Metabolites in small intestine contents of gnotobiotic mice colonized with Eggerthella lenta DSM 15644

Germ-free male C57BL/6J mice were colonized by oral gavage with a single strain of Eggerthella lenta, DSM 15644, and kept for two weeks. E. lenta is a common human gut Actinobacterium that does not ferment sugars; it uses acetate as a carbon source and breaks down arginine to make ATP. Contents of the small intestine (ileum) were profiled by untargeted HILIC LC-MS in negative ion mode.

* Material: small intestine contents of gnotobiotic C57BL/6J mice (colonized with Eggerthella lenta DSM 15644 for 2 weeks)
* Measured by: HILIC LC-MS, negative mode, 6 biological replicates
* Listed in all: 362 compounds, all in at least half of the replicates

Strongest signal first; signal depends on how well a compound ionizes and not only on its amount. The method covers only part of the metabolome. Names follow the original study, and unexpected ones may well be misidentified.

| rank | compound | detected in |
| --- | --- | --- |
| 1 | Glutamic acid | 6/6 |
| 2 | Galactitol | 6/6 |
| 3 | Glutamine | 6/6 |
| 4 | Arginine | 6/6 |
| 5 | Threonine | 6/6 |
| 6 | Daidzein 4'-sulfate | 6/6 |
| 7 | Arabitol | 6/6 |
| 8 | Serine | 6/6 |
| 9 | Allantoin | 6/6 |
| 10 | Histidine | 6/6 |
| 11 | Thymidine | 6/6 |
| 12 | LPC 16:0 | 6/6 |
| 13 | Cholesterol sulfate | 6/6 |
| 14 | LPE 18:0 | 6/6 |
| 15 | Xanthine | 6/6 |
| 16 | Aspartic acid | 6/6 |
| 17 | Asparagine | 6/6 |
| 18 | Sulfoacetic acid | 6/6 |
| 19 | LPE 18:1 | 6/6 |
| 20 | Urocanic acid | 6/6 |
| 21 | Uracil | 6/6 |
| 22 | Succinic acid | 6/6 |
| 23 | LPC 18:1 | 6/6 |
| 24 | Phenylalanine | 6/6 |
| 25 | 4-Hydroxybenzaldehyde | 6/6 |
| 26 | LPC 18:0 | 6/6 |
| 27 | Raffinose | 6/6 |
| 28 | S-Sulfocysteine | 6/6 |
| 29 | N-Acetylalanine | 6/6 |
| 30 | Uridine | 6/6 |
| 31 | Isocitric acid lactone | 6/6 |
| 32 | LPE 16:0 | 6/6 |
| 33 | Stachyose | 6/6 |
| 34 | LPC 18:2 | 6/6 |
| 35 | Asp-Glu | 6/6 |
| 36 | Hypoxanthine | 6/6 |
| 37 | Leucine | 6/6 |
| 38 | Taurine | 6/6 |
| 39 | Glucuronic acid | 6/6 |
| 40 | Ser-Val | 6/6 |
| 41 | Lysine | 6/6 |
| 42 | Galactinol | 6/6 |
| 43 | Inosine | 6/6 |
| 44 | Pantothenic acid | 6/6 |
| 45 | N-Acetylmethionine | 6/6 |
| 46 | LPE 18:2 | 6/6 |
| 47 | Phosphoric acid | 6/6 |
| 48 | N-Acetylhistidine | 6/6 |
| 49 | Lactic acid | 6/6 |
| 50 | Baicalin | 6/6 |
| 51 | Alanine | 6/6 |
| 52 | Methionine | 6/6 |
| 53 | 13-HODE | 6/6 |
| 54 | Val-Glu | 6/6 |
| 55 | Isoleucine | 6/6 |
| 56 | Asp-Lys | 6/6 |
| 57 | 2-Hydroxyquinoline | 6/6 |
| 58 | N6-Acetyllysine | 6/6 |
| 59 | Aspartyl-Leucine | 6/6 |
| 60 | 2-Oxindole-3-acetic acid | 6/6 |
| 61 | Deoxyuridine | 6/6 |
| 62 | gamma-Glutamylleucine | 6/6 |
| 63 | Asp-Phe | 6/6 |
| 64 | Leucine or Isoleucine | 6/6 |
| 65 | Asp-Asp | 6/6 |
| 66 | Pseudouridine | 6/6 |
| 67 | Asp-Ala | 6/6 |
| 68 | His-Thr | 6/6 |
| 69 | Azelaic acid | 6/6 |
| 70 | Cystine | 6/6 |
| 71 | Val-Asp | 6/6 |
| 72 | Daidzein | 6/6 |
| 73 | Tryptophan | 6/6 |
| 74 | Val-Leu | 6/6 |
| 75 | Ala-Thr | 6/6 |
| 76 | Threonic acid | 6/6 |
| 77 | LPG 16:0 | 6/6 |
| 78 | 2-Hydroxypalmitic acid | 6/6 |
| 79 | Leu-Val | 6/6 |
| 80 | Creatinine | 6/6 |
| 81 | Asp-Gln | 6/6 |
| 82 | Val-Ser | 6/6 |
| 83 | trans-4-Hydroxyproline | 6/6 |
| 84 | Melezitose | 6/6 |
| 85 | 2'-Deoxycytidine | 6/6 |
| 86 | Malic acid | 6/6 |
| 87 | gamma-Glutamylglutamic acid | 6/6 |
| 88 | Asp-Ser | 6/6 |
| 89 | Valyl-Threonine | 6/6 |
| 90 | 4-Pyridoxic acid | 6/6 |
| 91 | Methionine sulfoxide | 6/6 |
| 92 | Valyl-Valine | 6/6 |
| 93 | Tyr-Thr | 6/6 |
| 94 | N-Carboxyethyl-gamma-aminobutyric acid | 6/6 |
| 95 | Aspartyl-threonine | 6/6 |
| 96 | Gly-Ile | 6/6 |
| 97 | Mannose | 6/6 |
| 98 | Leu-Gln | 6/6 |
| 99 | Asp-Tyr | 6/6 |
| 100 | Pro-Ile | 6/6 |
| 101 | Asp-Arg | 6/6 |
| 102 | Asparaginyl-Valine | 6/6 |
| 103 | Asp-Asn | 6/6 |
| 104 | Methionyl-Valine | 6/6 |
| 105 | gamma-Glutamylmethionine | 6/6 |
| 106 | Ala-Leu | 6/6 |
| 107 | Thr-Thr | 6/6 |
| 108 | 1-Methylguanosine | 6/6 |
| 109 | Citrulline | 6/6 |
| 110 | 3-Methoxy-4-hydroxyphenylglycol sulfate | 6/6 |
| 111 | LPC 16:1 | 6/6 |
| 112 | Thr-Val | 6/6 |
| 113 | Thr-Glu | 6/6 |
| 114 | Trehalose | 6/6 |
| 115 | Isomaltose | 6/6 |
| 116 | gamma-Glutamylglutamine | 6/6 |
| 117 | 13-HOTrE | 6/6 |
| 118 | Glutaric acid | 6/6 |
| 119 | Glycyl-Valine | 6/6 |
| 120 | Thr-Asp | 6/6 |
| 121 | N-Acetylaspartylglutamic acid | 6/6 |
| 122 | Homovanillic acid sulfate | 6/6 |
| 123 | Ser-Thr | 6/6 |
| 124 | N-Acetylvaline | 6/6 |
| 125 | 2-Hydroxycinnamic acid | 6/6 |
| 126 | Leu-Glu | 6/6 |
| 127 | Glu-Lys | 6/6 |
| 128 | Gln-Val | 6/6 |
| 129 | 3-Hydroxybutyric acid | 6/6 |
| 130 | Orotic acid | 6/6 |
| 131 | PG 44:12 | 6/6 |
| 132 | Glu-Ser | 6/6 |
| 133 | N2,N2-Dimethylguanosine | 6/6 |
| 134 | Gly-Glu | 6/6 |
| 135 | N-Acetylmannosamine | 6/6 |
| 136 | Ile-Gly-Ile | 6/6 |
| 137 | 14-HDoHE | 6/6 |
| 138 | Gly-Lys | 6/6 |
| 139 | Pro-Thr | 6/6 |
| 140 | Citric acid | 6/6 |
| 141 | Ala-Ala | 6/6 |
| 142 | 4,6-Dihydroxypyrimidine | 6/6 |
| 143 | Prolylglycine | 6/6 |
| 144 | Glu-Leu | 6/6 |
| 145 | N-Acetylserine | 6/6 |
| 146 | Gly-Gly | 6/6 |
| 147 | Leu-Thr | 6/6 |
| 148 | Alanyl-Glutamic acid | 6/6 |
| 149 | Ferulic acid | 6/6 |
| 150 | His-Glu | 6/6 |
| 151 | Tyr-Glu | 6/6 |
| 152 | Guanosine | 6/6 |
| 153 | Alanyl-isoleucine | 6/6 |
| 154 | 5-Hydroxy-3,4-dihydro-2(1H)-quinolinone | 6/6 |
| 155 | Ser-Asp | 6/6 |
| 156 | 2-Hydroxyglutaric acid | 6/6 |
| 157 | Asp-Trp | 6/6 |
| 158 | Ile-Lys | 6/6 |
| 159 | Palatinose | 6/6 |
| 160 | Gly-Asp | 6/6 |
| 161 | Leu-Ser | 6/6 |
| 162 | Ala-Asp | 6/6 |
| 163 | Val-Gly-Val | 6/6 |
| 164 | Gly-Thr | 6/6 |
| 165 | Sucrose | 6/6 |
| 166 | LPC 20:1 | 6/6 |
| 167 | Glutamyl-Alanine | 6/6 |
| 168 | Suberic acid | 6/6 |
| 169 | Ser-Glu | 6/6 |
| 170 | N-Acetylglutamic acid | 6/6 |
| 171 | Phenylalanyl-glutamic acid | 6/6 |
| 172 | Phe-Asp | 6/6 |
| 173 | Aleuritic acid | 6/6 |
| 174 | Asp-His | 6/6 |
| 175 | Pro-Ser | 6/6 |
| 176 | Quinic acid | 6/6 |
| 177 | Asp-Pro | 6/6 |
| 178 | Citraconic acid | 6/6 |
| 179 | Pro-Asp | 6/6 |
| 180 | Glu-Thr | 6/6 |
| 181 | Ile-Arg | 6/6 |
| 182 | LPE 20:2 | 6/6 |
| 183 | Gentianose | 6/6 |
| 184 | Leu-Lys | 6/6 |
| 185 | Sebacic acid | 6/6 |
| 186 | LPC 18:3 | 6/6 |
| 187 | Gly-Tyr | 6/6 |
| 188 | Phe-Thr | 6/6 |
| 189 | Leu-Arg | 6/6 |
| 190 | Leu-Asp | 6/6 |
| 191 | Pro-Phe | 6/6 |
| 192 | Val-Tyr | 6/6 |
| 193 | LPE 16:1 | 6/6 |
| 194 | LPE 20:1 | 6/6 |
| 195 | LPC 20:2 | 6/6 |
| 196 | Tyr-Leu | 6/6 |
| 197 | Phe-Leu | 6/6 |
| 198 | gamma-Glutamyltyrosine | 6/6 |
| 199 | Asn-Ser | 6/6 |
| 200 | Ser-Met | 6/6 |
| 201 | Val-Phe | 6/6 |
| 202 | Asp-Gly-Asp | 6/6 |
| 203 | Tyr-Asp | 6/6 |
| 204 | Fucitol | 6/6 |
| 205 | Leucyl-Tyrosine | 6/6 |
| 206 | 12-HETE | 6/6 |
| 207 | Thr-Val-Leu | 6/6 |
| 208 | Pro-Leu | 6/6 |
| 209 | 4-Hydroxyphenylpyruvic acid | 6/6 |
| 210 | Pro-Ala | 6/6 |
| 211 | Ser-Ser | 6/6 |
| 212 | Asn-Asp | 6/6 |
| 213 | Isoleucyl-Phenylalanine | 6/6 |
| 214 | Fumaric acid | 6/6 |
| 215 | Phthalic acid | 6/6 |
| 216 | Asn-Thr | 6/6 |
| 217 | Val-Lys | 6/6 |
| 218 | Xanthosine | 5/6 |
| 219 | Thr-Phe | 6/6 |
| 220 | N-Acetylleucine | 6/6 |
| 221 | N-Acetylneuraminic acid | 6/6 |
| 222 | Melibiose | 6/6 |
| 223 | Ser-Lys | 6/6 |
| 224 | alpha-Glutamyl-aspartic acid | 6/6 |
| 225 | Docosahexaenoic acid | 6/6 |
| 226 | Asparaginyl-Alanine | 6/6 |
| 227 | Ala-Phe | 6/6 |
| 228 | Phe-Lys | 6/6 |
| 229 | Ile-Met | 6/6 |
| 230 | Glucaric acid | 6/6 |
| 231 | N-Methylglutamic acid | 6/6 |
| 232 | 4-Guanidinobutyric acid | 6/6 |
| 233 | N-Acetylglucosaminylasparagine | 6/6 |
| 234 | 4-Hydroxyquinoline-2-carbaldehyde | 6/6 |
| 235 | Thr-Ala | 6/6 |
| 236 | Daidzin | 6/6 |
| 237 | Lactitol | 6/6 |
| 238 | Gly-Ser | 6/6 |
| 239 | Chenodeoxycholic acid 24-acyl-beta-D-glucuronide | 6/6 |
| 240 | Alanyl-lysine | 6/6 |
| 241 | LPG 18:1 | 6/6 |
| 242 | PG 40:8 | 6/6 |
| 243 | Met-Ile | 6/6 |
| 244 | Ribitol | 6/6 |
| 245 | 16-Hydroxyhexadecanoic acid | 6/6 |
| 246 | Vanillin | 6/6 |
| 247 | Pro-Hyp | 6/6 |
| 248 | 1-Kestose | 6/6 |
| 249 | N-Acetylgalactosaminitol | 6/6 |
| 250 | N-Acetylaspartic acid | 6/6 |
| 251 | Manninotriose | 6/6 |
| 252 | Glycyl-Phenylalanine | 6/6 |
| 253 | Verbascose | 6/6 |
| 254 | Gly-Pro-Ala | 6/6 |
| 255 | Traumatic acid | 6/6 |
| 256 | Adenine | 6/6 |
| 257 | Isovitexin | 6/6 |
| 258 | Pro-Glu | 6/6 |
| 259 | 2-Methylglutaric acid | 6/6 |
| 260 | Phe-Val | 6/6 |
| 261 | 3-Hydroxyhippuric acid | 6/6 |
| 262 | 2'-O-Methyluridine | 6/6 |
| 263 | Tryptophyl-Leucine | 6/6 |
| 264 | Naringenin 4'-O-glucuronide | 6/6 |
| 265 | Guanine | 6/6 |
| 266 | N-Acetyltryptophan | 6/6 |
| 267 | Ala-His | 6/6 |
| 268 | LPC 20:3 | 6/6 |
| 269 | Wogonoside | 6/6 |
| 270 | His-Asp | 6/6 |
| 271 | Gly-Arg | 6/6 |
| 272 | LPE 22:6 | 6/6 |
| 273 | Linoleoylglycine | 6/6 |
| 274 | Val-Arg | 6/6 |
| 275 | Dimethylarginine | 6/6 |
| 276 | Ser-Gly-Ser | 6/6 |
| 277 | Gln-Thr | 6/6 |
| 278 | Gly-Asn | 6/6 |
| 279 | LPC 20:4 | 6/6 |
| 280 | Glu-His | 6/6 |
| 281 | Phe-Ser | 6/6 |
| 282 | N-Acetyltyrosine | 6/6 |
| 283 | Valyl-Methionine | 6/6 |
| 284 | Asn-Gln | 6/6 |
| 285 | Thr-Gly-Thr | 6/6 |
| 286 | LPE 20:3 | 6/6 |
| 287 | Ser-Tyr | 6/6 |
| 288 | Genistin | 6/6 |
| 289 | LPE 18:3 | 6/6 |
| 290 | Pro-Val | 6/6 |
| 291 | His-Leu | 6/6 |
| 292 | Gln-Ala | 6/6 |
| 293 | Homogentisic acid | 6/6 |
| 294 | Val-His | 6/6 |
| 295 | Phe-Ala | 6/6 |
| 296 | Tyrosyl-Valine | 6/6 |
| 297 | Gln-Leu | 6/6 |
| 298 | 4-Acetamidobutyric acid | 6/6 |
| 299 | Met-Gln | 6/6 |
| 300 | Phe-Gly | 6/6 |
| 301 | Ser-Gly | 6/6 |
| 302 | 4-Hydroxyphenyllactic acid | 6/6 |
| 303 | Cytidine | 6/6 |
| 304 | N-Acetylphenylalanine | 6/6 |
| 305 | Phe-Phe | 6/6 |
| 306 | His-Gln | 6/6 |
| 307 | LPE 20:4 | 6/6 |
| 308 | Met-Thr | 6/6 |
| 309 | Met-Met | 6/6 |
| 310 | Isoschaftoside | 6/6 |
| 311 | N-Formylmethionine | 6/6 |
| 312 | Ser-Gln | 6/6 |
| 313 | 2'-O-Methylinosine | 6/6 |
| 314 | Leu-Trp | 6/6 |
| 315 | Leu-His | 6/6 |
| 316 | N-Acetylgalactosamine 4-sulfate | 6/6 |
| 317 | Trp-Thr | 6/6 |
| 318 | Ala-Arg | 6/6 |
| 319 | Sarcosine | 6/6 |
| 320 | 5-Hydroxyindole-3-acetic acid | 6/6 |
| 321 | 3-Hydroxyglutaric acid | 6/6 |
| 322 | Cysteinesulfinic acid | 6/6 |
| 323 | Cysteic acid | 6/6 |
| 324 | LPC 20:5 | 6/6 |
| 325 | Dodecanedioic acid | 6/6 |
| 326 | Pro-Met | 6/6 |
| 327 | Hexadecanedioic acid | 6/6 |
| 328 | Met-Asp | 6/6 |
| 329 | N-Acetylornithine | 6/6 |
| 330 | Neodiosmin | 6/6 |
| 331 | Histidyl-Alanine | 6/6 |
| 332 | Hypotaurine | 6/6 |
| 333 | Formononetin | 6/6 |
| 334 | Sinapic acid | 6/6 |
| 335 | o-Tyrosine | 6/6 |
| 336 | delta-Hydroxylysine | 6/6 |
| 337 | 4-Hydroxy-6-methyl-2-pyrone | 6/6 |
| 338 | 2-Benzothiazolesulfonic acid | 6/6 |
| 339 | Gln-Ser | 6/6 |
| 340 | N-Oleoylglycine | 6/6 |
| 341 | LPC O-16:1 | 6/6 |
| 342 | Lys-Val | 6/6 |
| 343 | Saccharopine | 6/6 |
| 344 | 3-Oxo-1,8-octanedicarboxylic acid | 6/6 |
| 345 | Swertisin | 6/6 |
| 346 | Gentisic acid | 6/6 |
| 347 | Cholic acid | 6/6 |
| 348 | N-Arachidonoyl alanine | 6/6 |
| 349 | 1,4-Cyclohexanedicarboxylic acid | 6/6 |
| 350 | Ser-His | 6/6 |
| 351 | Pimelic acid | 6/6 |
| 352 | Trp-Val | 6/6 |
| 353 | Thr-His | 6/6 |
| 354 | N-Oleoyl serine | 6/6 |
| 355 | Met-Ser | 6/6 |
| 356 | 2'-O-Methylcytidine | 6/6 |
| 357 | Ribothymidine | 6/6 |
| 358 | Purine | 6/6 |
| 359 | Dehydroascorbic acid | 6/6 |
| 360 | Cysteine-glutathione disulfide | 6/6 |
| 361 | Hydroxycitric acid lactone | 6/6 |
| 362 | Caffeic acid | 6/6 |

Free amino acids (glutamate, glutamine, arginine, threonine, serine) dominate the top of the list, together with diet-derived plant compounds such as daidzein 4'-sulfate, raffinose and stachyose. Cholesterol sulfate ranks among the more intense features.